Trypanosoma cruzi Uncharacterized protein (C4B63_55g56)

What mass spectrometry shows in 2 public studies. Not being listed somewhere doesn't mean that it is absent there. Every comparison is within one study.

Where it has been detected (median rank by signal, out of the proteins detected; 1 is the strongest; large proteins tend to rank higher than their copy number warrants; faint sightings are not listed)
• cultured cells (Trypanosoma cruzi with Rattus norvegicus) — #86 of 3100 (1 study)
• cultured cells — #540 of 3200 (1 study)
• trypomastigotes — #660 of 2300 (1 study)

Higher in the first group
• metacyclic trypomastigotes vs epimastigotes, in Trypanosoma cruzi Sylvio X10 metacyclic trypomastigotes purified from culture vs Trypanosoma cruzi Sylvio X10 epimastigotes from axenic culture: 4.4x (n=4)
• amastigotes vs epimastigotes, in Trypanosoma cruzi Sylvio X10 amastigotes purified from infected H9-C2 cardiomyocyte cultures vs Trypanosoma cruzi Sylvio X10 epimastigotes from axenic culture: 4x (n=4)
• cell-derived trypomastigotes vs epimastigotes, in Trypanosoma cruzi Sylvio X10 cell culture-derived trypomastigotes from infected H9-C2 cardiomyocyte cultures vs Trypanosoma cruzi Sylvio X10 epimastigotes from axenic culture: 1.9x (n=4)